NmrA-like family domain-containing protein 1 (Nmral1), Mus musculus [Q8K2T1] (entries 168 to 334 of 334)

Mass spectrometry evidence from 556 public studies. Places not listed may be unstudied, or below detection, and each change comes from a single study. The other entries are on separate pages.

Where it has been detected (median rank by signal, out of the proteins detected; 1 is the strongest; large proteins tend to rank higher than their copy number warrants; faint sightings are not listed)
• Hepa 1-6 cells: #2300 of 6100 (2 studies, 1700 to 3000)
• oocytes: #1800 of 3600 (4 studies, 820 to 2200)
• colon: #2100 of 4800 (7 studies, 1600 to 2500)
• olfactory bulb: #1700 of 3200 (2 studies, 1600 to 1800)
• colon epithelium (Mus musculus with Citrobacter rodentium): #2400 of 6300 (1 study)
• retina: #2000 of 4500 (10 studies, middle half 1800 to 2200)
• small intestine: #2400 of 6000 (2 studies, 2000 to 2700)
• subcutaneous white adipose tissue: #2400 of 6100 (3 studies, 1800 to 2400)
• colon (Mus musculus with Citrobacter rodentium): #2100 of 4700 (1 study)
• liver: #2200 of 5200 (68 studies, middle half 1800 to 2600)
• lung: #2400 of 6000 (14 studies, middle half 2000 to 2800)
• intestinal organoids: #2300 of 5300 (2 studies, 1700 to 2800)
• E0771 cells: #2400 of 6000 (1 study)
• peripheral nerve: #1700 of 2900 (1 study)
• epididymal white adipose tissue: #2300 of 5500 (4 studies, 1300 to 2800)
• small intestine epithelium: #2200 of 4900 (1 study)
• cytotoxic T cells: #2600 of 6600 (5 studies, 2000 to 2600)
• proximal colon: #2400 of 5900 (1 study)
• MutuDC cells: #2500 of 6400 (1 study)
• quadriceps muscle: #2000 of 4000 (1 study)
• astrocytes: #2600 of 6800 (2 studies, 600 to 4700)
• ileum: #2500 of 6100 (1 study)
• thoracic aorta: #2900 of 7900 (1 study)
• prefrontal cortex: #2400 of 5600 (4 studies, 2000 to 3300)
• reprogrammed hepatocytes: #2000 of 3800 (1 study)
• gonadal white adipocytes: #2900 of 7600 (1 study)
• leukemia stem cells: #2600 of 6100 (2 studies, 1300 to 4000)
• naive CD4+ T cells: #2300 of 4500 (1 study)
• Paneth cells: #2300 of 4600 (1 study)
• full-grown oocytes: #2000 of 3400 (1 study)
• hippocampal neurons: #2900 of 7300 (2 studies, 2400 to 3400)
• aorta: #2300 of 4600 (2 studies, 2200 to 2500)
• Paneth cells (Mus musculus with Salmonella enterica): #2300 of 4600 (1 study)
• right atrium: #2600 of 5500 (1 study)
• cerebrospinal fluid: #1800 of 2800 (1 study)
• paw skin: #2900 of 6900 (2 studies, 2500 to 3300)
• CGR8 cells: #2700 of 6000 (1 study)
• spermatogonia: #2700 of 5900 (2 studies, 2600 to 2800)
• left atrium: #2600 of 5500 (1 study)
• muscle: #2100 of 3500 (1 study)
• cultured hippocampal neurons: #2400 of 4400 (1 study)
• small cell lung cancer cells: #2700 of 5700 (1 study)
• primary hepatocytes: #2500 of 4900 (2 studies, 2300 to 2800)
• C2C12 myotubes: #2200 of 3800 (3 studies, 1300 to 4500)
• 3T3-L1 adipocytes: #2000 of 3000 (1 study)
• sciatic nerve: #3100 of 7000 (3 studies, 2200 to 3800)
• blood myeloid cells: #2900 of 6000 (1 study)
• cortical GFP-negative cells: #2300 of 3900 (2 studies, 2200 to 2500)
• CLU177 cells: #2500 of 4100 (1 study)
• kidney: #3000 of 5800 (13 studies, middle half 2100 to 3300)
• activated CD4+ T cells: #2700 of 4600 (2 studies, 2200 to 3100)
• primary myoblasts: #3000 of 6000 (1 study)
• macrophages: #2900 of 5500 (2 studies, 2500 to 3400)
• bone marrow-derived dendritic cells: #2200 of 3200 (1 study)
• back skin: #2400 of 3600 (1 study)
• cortico-hippocampal neurons: #2500 of 4000 (1 study)
• brown adipose tissue: #3100 of 6000 (5 studies, 2800 to 3800)
• heart: #2800 of 4800 (9 studies, middle half 2300 to 3100)
• round spermatids: #3200 of 6100 (2 studies, 2900 to 3600)
• alveolar macrophages: #2600 of 4000 (1 study)
• submandibular gland: #2600 of 3900 (1 study)
• sublingual gland: #2600 of 3900 (1 study)
• testis: #3700 of 7800 (4 studies, 2600 to 5000)
• ML-1 cells: #3600 of 7000 (1 study)
• intestinal epithelial cells: #3700 of 7300 (1 study)
• right ventricle: #3100 of 5100 (1 study)
• liver endothelial cells: #2800 of 4100 (1 study)
• tenocytes: #3500 of 6200 (1 study)
• dorsal root ganglion: #4200 of 8800 (2 studies, 4100 to 4300)
• hepatoma cells: #4200 of 8600 (1 study)
• heart left ventricle: #2900 of 4200 (3 studies, 1600 to 3600)
• glomerulus: #3700 of 6300 (3 studies, 3400 to 4300)
• pericytes: #3300 of 5000 (1 study)
• calvarial osteoblasts: #3300 of 4800 (1 study)
• glomeruli: #4600 of 9700 (1 study)
• left ventricle: #3400 of 5100 (2 studies)
• brain endothelial cells: #4400 of 7200 (1 study)
• kidney tubules: #4300 of 6600 (1 study)
• kidney glomerulus: #5200 of 8800 (1 study)

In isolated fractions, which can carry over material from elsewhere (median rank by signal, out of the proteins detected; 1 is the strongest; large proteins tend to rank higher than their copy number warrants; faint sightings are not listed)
• bone marrow, cytoplasm: #450 of 7300 (1 study)
• brain and spinal cord, myelin: #500 of 4400 (1 study)
• bone marrow neutrophils, neutrophil extracellular traps: #780 of 4600 (1 study)
• small intestinal epithelial cells, cytosol: #890 of 4900 (1 study)
• frontal cortex, synaptosomes: #780 of 3000 (1 study)
• C2C12 cells, cytoplasm: #1200 of 6900 (1 study)
• stem cells, chromatin: #970 of 4300 (1 study)
• bone marrow neutrophils, neutrophil extracellular traps (Mus musculus with SFTS virus): #1100 of 4200 (1 study)
• bone marrow, membranes: #1500 of 8500 (1 study)
• cortical neuron neurites, neurites: #1200 of 4500 (1 study)
• embryonic stem cells, chromatin: #1600 of 7900 (1 study)
• embryonic stem cells, nucleus: #1200 of 4200 (1 study)
• cerebral cortex, synaptoneurosomes: #2100 of 8600 (1 study)
• hippocampus, cytosol: #2000 of 7800 (1 study)
• cerebral cortex, cytosol: #2200 of 8200 (1 study)
• striatum, synaptosomes: #2200 of 7800 (1 study)
• brain microvessels, microvascular fragments: #2700 of 9100 (1 study)

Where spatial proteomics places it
• cytosol: RAW264.7 cells

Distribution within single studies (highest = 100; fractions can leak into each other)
• right atrium 100, left atrium 95, right ventricle 49, left ventricle 32
• brain 100, liver 58, kidney 42
• thymus 100, spleen 68, lung 31
• microglia 100, cultured microglia 50, BV-2 cells 21
• brain 100, liver 68, kidney 41
• bone marrow 100, spleen 94, brain 57, liver 32, down to heart 25
• dorsal spinal cord 100, paw skin 22, sciatic nerve 18, dorsal root ganglion 16
• fractions of neural stem cells: cytosol 100, whole 47, nucleus 4
• fractions of 4T1 cells: large extracellular vesicles 100, small extracellular vesicles 61, blebbisomes 42, motile vesicles 38, down to 2800 g pellet 25

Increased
• trametinib plus nintedanib (3 days) vs untreated, in secreted proteins in concentrated culture supernatant of mouse 9091 pancreatic cancer cells: 2.6-fold (n=3)
• trametinib plus nintedanib (7 days) vs untreated, in secreted proteins in concentrated culture supernatant of mouse 9091 pancreatic cancer cells: 2.8-fold (n=3)
• anti-IgM + IL-4 (40 h) vs naive, in B cells purified from lymph nodes of adult C57BL/6 mice: 3.1-fold (n=3)
• CD3/CD28 stimulation for 48 h vs not stimulated, Foxk1 knockout, in CD8+ T cells from wild-type mice: 1.8-fold (n=4)
• day 3 vs day 0 of reprogramming, CYLD-deficient, in mouse embryonic fibroblasts and early iPSC colonies during reprogramming with Yamanaka factors: 1.6-fold (n=3)
• 48 h of epiblast-like cell induction vs untreated, in mouse embryonic stem cells (E14TG2a) differentiated towards epiblast-like cells: 1.7-fold (n=4)
• 72 h of epiblast-like cell induction vs untreated, in mouse embryonic stem cells (E14TG2a) differentiated towards epiblast-like cells: 2.2-fold (n=4)
• 2iL to serum/LIF for 7 days vs 2iL, in mouse E14Tg2a embryonic stem cells: 1.5-fold (n=3)
• 96 h vs 0 h, in mouse embryonic stem cell-derived gastruloids: 1.6-fold (n=3)
• 120 h vs 0 h, in mouse embryonic stem cell-derived gastruloids: 2.6-fold (n=3)
• 48 h vs 0 h, in mouse embryonic stem cell-derived gastruloids: 1.6-fold (n=3)
• 72 h vs 0 h, in mouse embryonic stem cell-derived gastruloids: 1.8-fold (n=3)
• young plasma sEV injection vs PBS injection, in kidney of 21-month-old male C57BL/6J mice: 1.3-fold (n=4)
• Slc6a6 (TauT) knockout vs wild type, in Lin-negative leukemia stem cells sorted from spleens of leukemic mice: 5.4-fold (n=5)
• Apc/Smad4 intestinal cancer cachexia vs wild-type littermates, females, in liver of C57BL/6N-background mice: 1.5-fold (n=2)
• Apc/Smad4 intestinal cancer cachexia vs wild-type littermates, males, in liver of C57BL/6N-background mice: 1.5-fold (n=2)
• 24 h 2D culture of primary hepatocytes vs whole liver, in primary hepatocytes isolated from liver of adult male C57BL/6NTac mice and 2D-cultured vs liver of adult male C57BL/6NTac mice: 1.6-fold (n=8)
• IFN-γ activation vs resting, in phagosomes isolated from RAW264.7 mouse macrophages: quantified only in IFN-γ (n=3)
• activated (CD11a-positive) vs control (CD11a-negative) CD4+ T cells, in wild-type mice, in flow-sorted splenic CD4+ T cells from Plasmodium chabaudi-infected mice at day 6 of infection: quantified only in WT activated (n=3)

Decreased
• blastocyst vs full-grown oocyte, in blastocysts from C57BL/6J female x PWK/PhJ male mice, cultured in vitro from 8-cell embryos vs full-grown oocytes of C57BL/6J female mice: quantified only in Full-grown oocyte (n=2)
• leukemia with heterozygous mutant IL7R vs control pro/pre-B cells, in sorted CD45-intermediate B220-intermediate IgM-negative pro- and pre-B cell precursors from bone marrow of mice: 1.6-fold (n=3)
• leukemia with homozygous mutant IL7R vs control pro/pre-B cells, in sorted CD45-intermediate B220-intermediate IgM-negative pro- and pre-B cell precursors from bone marrow of mice: 1.6-fold (n=3)
• CD3/CD28 activation for 24 h vs non-stimulated, empty vector, in primary CD4+ T cells from mice transduced with an empty vector: 1.9-fold (n=4)
• CD3/CD28 activation for 48 h vs non-stimulated, empty vector, in primary CD4+ T cells from mice transduced with an empty vector: 2.2-fold (n=4)
• wild-type C. rodentium-attached cells (6 dpi) vs uninfected, in EpCAM+ colonic epithelial cells sorted from distal colon of C57BL/6 mice: 1.7-fold (n=3)
• CRM12 C. rodentium-attached cells (6 dpi) vs uninfected, in EpCAM+ colonic epithelial cells sorted from distal colon of C57BL/6 mice: 1.9-fold (n=3)
• ZNG1 mutant vs wild type, both with Beng50, in cultured mouse cells with mutant ZNG1 vs cultured mouse cells with wild-type ZNG1: 1.9-fold (n=4)
• CYLD-deficient vs wild-type, day 3 of reprogramming, in mouse embryonic fibroblasts and early iPSC colonies during reprogramming with Yamanaka factors: 1.6-fold (n=3)
• differentiated enterocyte-like state (Wnt inhibition with IWP-2) vs crypt-like state (Wnt stimulation with CHIR99021), in mini-gut organoids grown from mouse Lgr5+ intestinal stem cells in Matrigel: 1.9-fold (n=3)
• differentiated (Wnt inhibition, IWP-2) vs crypt-like (Wnt stimulation, CHIR99021), in mini-gut organoids grown in Matrigel from mouse Lgr5+ intestinal stem cells: 1.9-fold (n=3)
• Mycobacterium tuberculosis infection (MOI 5, 24 h) vs uninfected, in J774.2 mouse macrophage cells: 1.6-fold (n=3)
• 4 weeks vs 1 week of age, in kidney of C57BL/6J mice: 3.4-fold (n=10)
• osmotic stress (sucrose 450 mosm/L, 24 h) vs control medium, both mock transfected, in mouse embryonic fibroblast (MEF) cells: 2.2-fold (n=5)
• osmotic stress (sucrose 450 mosm/L, 24 h) vs control medium, both Bpgm knockdown, in mouse embryonic fibroblast (MEF) cells: 1.7-fold (n=5)
• Ndufs4 knockout vs non-targeting control, in allograft tumors of mouse melanoma cells grown in C57BL/6 mice: 1.3-fold (n=4)
• P0 vs E17, in neocortex lysate of CD-1 mice: 1.7-fold (n=3)
• Mettl9 knockout vs wild type, in neural stem cells differentiated in culture from mouse E14 embryonic stem cells: 1.6-fold (n=3)
• valinomycin vs vehicle, in mouse NIH-3T3 fibroblasts: quantified only in DMSO control (n=3)
• beta-cell Vps41 knockout vs floxed control, in pancreatic islets of female mice: 1.6-fold (n=3)
• zygotene vs leptotene spermatocytes, in sorted male germ cells from mouse testis: 2.2-fold (n=3)
• cold (5 °C) vs thermoneutral (30 °C), 3 weeks, in subcutaneous white adipose tissue of male C57BL/6J mice: 1.5-fold (n=5)

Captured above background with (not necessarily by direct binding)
• Nb381-DBF (GRID2-targeted) vs MBF-COOH photosensitizer, in biotin-labeled proteins enriched from mouse cerebellum after in vivo photo-proximity labeling with labeling reagent 2: quantified only in Nb381-DBF (n=2)

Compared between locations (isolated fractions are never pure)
• MoVes vs large EVs, in extracellular vesicles from mouse 4T1 breast cancer cells: 3-fold lower (n=3)
• brain capillary fraction vs whole brain lysate, in Mus musculus: quantified only in whole brain (n=4)
• isolated brain endothelial cells vs full brain tissue, in Mus musculus: 5.5-fold lower (n=4)
• GFP-positive interneurons vs GFP-negative cells, both from sham mice, in Mus musculus: 1.9-fold higher (n=6)
• dorsal spinal cord vs dorsal root ganglia, in Mus musculus: 6.1-fold higher (n=6)
• BFP-positive vs reporter-negative cells, in FACS-sorted cells from mouse embryonic stem cell-derived gastruloids: 1.6-fold lower (n=3)
• kidney vs brain, in Mus musculus: 2.4-fold lower (n=2)
• kidney vs brain, in Mus musculus: 2.5-fold lower (n=2)
• kidney vs liver, ZT10, in Mus musculus nuclear extract: 1.8-fold lower (n=3)
• left atrium vs left ventricle, in heart tissue of mice: 2.5-fold higher (n=3)
• liver vs brain, in Mus musculus: 1.7-fold lower (n=2)
• liver vs brain, in Mus musculus: 1.5-fold lower (n=2)
• lung vs liver, ZT7, in Mus musculus nuclear extract: 2-fold lower (n=3)
• lung vs liver, ZT10, in Mus musculus nuclear extract: 2.3-fold lower (n=3)
• nucleus vs whole cell input, in mouse neural stem cells: 11-fold lower (n=4)
• nucleus vs cytosol, in mouse neural stem cells: 23-fold lower (n=4)
• sorted mast cells vs total peritoneal exudate cells, in Mus musculus: 2.5-fold higher (n=6)
• right atrium vs right ventricle, in heart tissue of mice: 2-fold higher (n=3)
• exosomes vs parental cell lysate, in Mus musculus T-cell blasts: 3.9-fold lower (n=3)